Title: Clostridioides difficile Flagellar motor switch protein FliM (fliM)

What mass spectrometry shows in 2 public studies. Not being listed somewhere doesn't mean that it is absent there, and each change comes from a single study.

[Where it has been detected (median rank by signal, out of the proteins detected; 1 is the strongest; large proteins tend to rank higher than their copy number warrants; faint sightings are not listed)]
- cultured cells (Clostridioides difficile with Agathobacter rectalis)  rank 590 of 1700 (1 study)
- cultured cells  rank 600 of 1700 (2 studies, 420 to 780)

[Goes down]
- co-culture with Agathobacter rectalis vs mono-culture [Clostridioides difficile 630 grown anaerobically in mGAM medium]: 1.6× (n=4)